Title: VIT_02s0025g03270 – Uncharacterized protein in Vitis vinifera [D7TVX4]

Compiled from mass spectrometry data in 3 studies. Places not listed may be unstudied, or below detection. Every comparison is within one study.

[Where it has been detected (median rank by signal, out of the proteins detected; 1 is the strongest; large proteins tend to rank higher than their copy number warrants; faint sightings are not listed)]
• leaf (Vitis vinifera with Grapevine red blotch virus) — rank 180 of 3000 (1 study)
• leaf — rank 190 of 2900 (1 study)
• berry mesocarp — rank 170 of 1400 (1 study)
• young leaf — rank 260 of 2400 (1 study)
• young leaf (Vitis vinifera with Grapevine red blotch virus) — rank 270 of 2400 (1 study)
• berry skin — rank 230 of 1000 (1 study)
• berry skin (Vitis vinifera with Vitis labrusca) — rank 290 of 820 (1 study)
• berry skin (Vitis vinifera with Vitis berlandieri with Vitis riparia) — rank 450 of 1000 (1 study)
• leaf petiole (Vitis vinifera with Grapevine red blotch virus) — rank 1300 of 4000 (1 study)
• leaf petiole — rank 1700 of 3900 (1 study)

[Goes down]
• post-veraison vs pre-veraison [berry mesocarp of Niagara Rosada grapevine]: 2.6-fold (n=3)
• post-veraison vs veraison [berry mesocarp of Niagara Rosada grapevine]: 2.4-fold (n=3)